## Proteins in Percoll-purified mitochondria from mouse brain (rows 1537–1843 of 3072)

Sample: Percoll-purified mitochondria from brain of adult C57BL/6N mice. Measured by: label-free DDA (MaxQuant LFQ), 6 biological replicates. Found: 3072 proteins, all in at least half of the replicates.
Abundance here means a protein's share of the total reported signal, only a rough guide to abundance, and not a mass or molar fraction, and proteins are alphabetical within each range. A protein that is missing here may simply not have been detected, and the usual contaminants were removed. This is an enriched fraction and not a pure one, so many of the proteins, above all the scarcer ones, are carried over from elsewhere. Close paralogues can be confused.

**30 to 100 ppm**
gene	usual_location
Ablim1	cytoplasm and cytoskeleton
Aco1	cytoplasm and cytosol
Acot11	mitochondrion and cytoplasm
Acp1	cytoplasm
Actr3b	cytoplasm and cytoskeleton
Adap1	
Adgrl3	cell membrane and postsynaptic cell membrane
Adsl	
Alg2	endoplasmic reticulum
Ampd2	
Anxa3	
Appl1	early endosome membrane and nucleus
Arfip2	Golgi
Arhgap44	cell projection and dendritic spine
Arl6ip5	endoplasmic reticulum and cell membrane
Atp2a3	endoplasmic reticulum and sarcoplasmic reticulum membrane
Brsk2	
C2cd2l	endoplasmic reticulum and cell membrane
Cacna1a	cell membrane
Cacna1b	membrane
Cacnb1	cell membrane and sarcolemma
Cacng8	cell membrane and postsynaptic density membrane
Ccdc177	
Cmc1	mitochondrion
Cnksr2	cytoplasm and membrane
Cox17	mitochondrion and cytoplasm
Cplx3	synapse and cell membrane
Csde1	cytoplasm and stress granule
Ctnnd1	cell junction and adherens junction
Cul2	nucleus
Cyfip1	cytoplasm and perinuclear region
Daam1	cytoplasm and cytoskeleton
Dctn4	cytoplasm and cytoskeleton
Ddost	endoplasmic reticulum
Diablo	mitochondrion and cytoplasm
Eea1	cytoplasm and early endosome membrane
Eef1d	nucleus
Eif4a1	cytoplasm and perinuclear region
Elmo1	cytoplasm and cell membrane
Enah	cytoplasm and cytoskeleton
Ensa	cytoplasm
Epha4	cell membrane and cell projection
Eprs1	cytoplasm and cytosol
Erlin2	endoplasmic reticulum
Faim2	cell membrane and membrane raft
Farp1	cell membrane and synapse
Fdx1	mitochondrion
Frrs1l	cell membrane and synapse
Gak	cytoplasm and perinuclear region
Gart	
Get3	cytoplasm and endoplasmic reticulum
Ggt7	membrane
Gpx1	cytoplasm and mitochondrion
Grm5	cell membrane
Hcn1	cell membrane
Impact	cytoplasm
Inpp1	
Kctd16	presynaptic cell membrane and postsynaptic cell membrane
Lamtor5	lysosome and cytoplasm
Magi1	cytoplasm and cell membrane
Mapk10	cytoplasm and membrane
Mmaa	mitochondrion and cytoplasm
Mrpl16	mitochondrion
Mrpl17	mitochondrion
Mrpl19	mitochondrion
Mrpl24	mitochondrion
Mrpl28	mitochondrion
Mrpl38	mitochondrion
Mrpl49	mitochondrion
Mrpl58	mitochondrion
Mrpl9	mitochondrion
Mrps16	mitochondrion
Mrps25	mitochondrion
Mtif2	mitochondrion
Naga	lysosome
Ndufaf3	nucleus and mitochondrion
Nme3	mitochondrion and cytoplasm
Nubpl	mitochondrion
Numbl	cytoplasm
Oxnad1	
Pde1a	cell projection and cilium
Pfdn1	
Pfdn5	nucleus
Pgls	cytoplasm
Plxnb1	cell membrane
Ppp1ca	cytoplasm and nucleus
Psmb7	cytoplasm and nucleus
Psmd3	
Psmd6	
Qrsl1	mitochondrion
Rab11fip5	cytoplasm and recycling endosome membrane
Rab8b	cell membrane and cytoplasmic vesicle
Rap2a	midbody and cell projection
Rftn2	cell membrane
Rhot2	mitochondrion
Rimbp2	cell membrane and synapse
Rpl19	cytoplasm
Rpl31	cytoplasm
Rps18	cytoplasm
Ryr2	sarcoplasmic reticulum membrane
Sdhc	mitochondrion
Sdhd	mitochondrion
Sema7a	cell membrane
Serpinb1a	secreted and cytoplasm
Sgta	cytoplasm and nucleus
Sh3kbp1	cytoplasm and cytoskeleton
Slc30a3	cytoplasmic vesicle and secretory vesicle
Smap2	cytoplasm
Smim12	membrane
Snx27	early endosome membrane and cytoplasm
Src	cell membrane and mitochondrion
Srgap2	cell membrane and cell projection
Stam	cytoplasm and early endosome membrane
Stxbp5	cytoplasm and cell membrane
Surf1	mitochondrion
Syncrip	nucleus and nucleoplasm
Tbc1d24	cell membrane and cytoplasm
Tf	secreted
Tjp1	cell membrane and cell junction
Tmx3	endoplasmic reticulum
Tsg101	cytoplasm and early endosome membrane
Tstd3	
Ttc19	mitochondrion
Uba5	cytoplasm and nucleus
Ubqln1	nucleus and cytoplasm
Ubxn6	cytoplasm and cytosol
Uqcc1	mitochondrion and cytoplasmic vesicle
Vti1b	early endosome membrane and late endosome membrane
Vwa5a	
Xpnpep3	mitochondrion and cytoplasm

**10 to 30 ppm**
symbol	usual_location
Abi2	cell projection and lamellipodium
Ablim2	cytoplasm
Adissp	secreted
Adk	nucleus and cytoplasm
Agfg1	nucleus and cytoplasmic vesicle
Akap1	mitochondrion and endoplasmic reticulum
Akap12	cytoplasm and cytoskeleton
Akap7	nucleus and cytoplasm
Angel2	
Ap1g1	Golgi and cytoplasmic vesicle
Apmap	membrane
Arf6	cytoplasm and cytosol
Arhgef2	cytoplasm and cytoskeleton
Arpp21	cytoplasm
Arsa	endoplasmic reticulum and lysosome
Astn1	cell membrane and perikaryon
Atpaf1	mitochondrion
Avl9	recycling endosome and membrane
Bcas3	nucleus and cytoplasm
Bola3	mitochondrion
C1qb	secreted and cell surface
Cacnb4	
Cacng3	membrane
Cars2	
Cbr3	cytoplasm
Cck	secreted
Cep170b	cytoplasm and cytoskeleton
Cops7a	cytoplasm and nucleus
Cse1l	cytoplasm and nucleus
Csnk2a2	nucleus and cytoplasm
Cspg5	cell membrane and synaptic cell membrane
Cstb	cytoplasm
Ctsa	lysosome
Ctsl	lysosome and apical cell membrane
Ctsz	lysosome
Cul5	nucleus
Cyp46a1	endoplasmic reticulum and microsome membrane
Cyria	membrane
Dcakd	
Ddah2	cytoplasm and mitochondrion
Ddb1	cytoplasm and nucleus
Ddx3x/D1Pas1	cell membrane and nucleus
Dhrs7b	endoplasmic reticulum
Diaph1	cell membrane and cell projection
Dip2b	cell projection and dendrite
Dmac1	mitochondrion
Dnajb11	endoplasmic reticulum
Dnajc19	mitochondrion
Dync1li2	cytoplasm and cytoskeleton
Ears2	mitochondrion
Eif3j1/Eif3j2	cytoplasm
Elmod1	
Ermn	cytoplasm and cytoskeleton
Fam131b	
Fmn2	cytoplasm and cytoskeleton
Fn3k	
Fsd1	cytoplasm and cytoskeleton
Gabbr1	cell membrane and postsynaptic cell membrane
Glrx2	mitochondrion and nucleus
Gltp	cytoplasm
Gmps	cytoplasm and cytosol
Gnal	cell membrane
Gnb4	
Gprc5b	cell membrane and cytoplasmic vesicle membrane
Gps1	cytoplasm and nucleus
Gria3	cell membrane and postsynaptic cell membrane
Gria4	cell membrane and postsynaptic cell membrane
Grk2	cytoplasm and cell membrane
Grm1	cell membrane and postsynaptic cell membrane
Hacd2	endoplasmic reticulum
Hapln4	secreted and extracellular space
Hars1	cytoplasm
Hnrnpk	cytoplasm and nucleus
Ide	cytoplasm and cytosol
Idi1	
Ist1	cytoplasmic vesicle and cytoplasm
Isyna1	cytoplasm
Itpa	cytoplasm
Lamtor1	lysosome and late endosome membrane
Lgalsl	
Lias	mitochondrion
Lnpk	endoplasmic reticulum
Lrrc57	membrane
Lyrm9	
Magi2	cytoplasm and late endosome
Manf	secreted and endoplasmic reticulum
Mat2a	
Me1	cytoplasm
Mfn1	mitochondrion
Mlc1	membrane and cell membrane
Mlec	endoplasmic reticulum
Mrpl22	mitochondrion
Mrpl3	mitochondrion
Mrpl48	mitochondrion
Mrpl50	mitochondrion
Mrpl55	mitochondrion
Mrps2	mitochondrion
Mterf2	mitochondrion
Nans	cytoplasm
Ndel1	cytoplasm and cytoskeleton
Nebl	
Ngef	cytoplasm and membrane
Nmnat3	mitochondrion
Nt5c3a	cytoplasm
Nucb1	Golgi and cytoplasm
Nudt2	
Nutf2	cytoplasm and cytosol
Osbp	cytoplasm and cytosol
Pafah1b3	cytoplasm
Pak3	cytoplasm
Pam	cytoplasmic vesicle and secretory vesicle membrane
Pcbp2	nucleus and cytoplasm
Pde4b	
Pfdn2	nucleus and cytoplasm
Pisd	mitochondrion and cytoplasm
Pkia	
Plaa	nucleus and cytoplasm
Plbd2	lysosome
Plgrkt	cell membrane
Ppm1a	nucleus and cytoplasm
Ppm1f	
Ppp1r1b	cytoplasm
Ppp1r2	
Prkca	cytoplasm and cell membrane
Psmb6	cytoplasm and nucleus
Psme1	
Ptprz1	cell membrane and secreted
Rab15	cell membrane
Rab3gap1	cytoplasm and endoplasmic reticulum
Rab4b	cell membrane and early endosome membrane
Rabep1	cytoplasm and early endosome
Rasgrf2	cytoplasm and cell membrane
Rdh13	mitochondrion
Rgs10	cytoplasm and cytosol
Rmnd1	mitochondrion
Romo1	mitochondrion
Rpl12	cytoplasm
Rpl23a	cytoplasm and nucleus
Rpl8	cytoplasm
Rplp0	nucleus and cytoplasm
Rplp1	
Rps2	cytoplasm and nucleus
Rps4x	cytoplasm and nucleus
Rps5	cytoplasm and nucleus
Rtcb	nucleus and cytoplasm
S100a5	
Setd7	nucleus and chromosome
Sgsm1	Golgi and cytoplasm
Sh3bgrl	cytoplasm and cytosol
Slc20a2	cell membrane and apical cell membrane
Slc24a2	cell membrane
Slc38a3	cell membrane and basolateral cell membrane
Slc39a10	cell membrane and apical cell membrane
Slc6a1	cell membrane and presynapse
Sms	
Spryd4	
Sptbn4	
Strn3	cytoplasm and membrane
Stub1	cytoplasm and nucleus
Sv2c	cytoplasmic vesicle and secretory vesicle
Thop1	cytoplasm
Tiprl	cytoplasm
Tjp2	cell junction and adherens junction
Tmem177	mitochondrion
Tmem30a	membrane and cell membrane
Tomm40l	mitochondrion
Trappc3	Golgi and endoplasmic reticulum
Tsn	cytoplasm and nucleus
Txndc5	endoplasmic reticulum
Uso1	cytoplasm and cytosol
Vim	cytoplasm and cytoskeleton
Vps13a	mitochondrion and endoplasmic reticulum
Wasf3	cytoplasm and cytoskeleton
Wbp2	cytoplasm and nucleus
Wdr13	nucleus
Wdr48	nucleus and cytoplasm
Wfs1	endoplasmic reticulum and cytoplasmic vesicle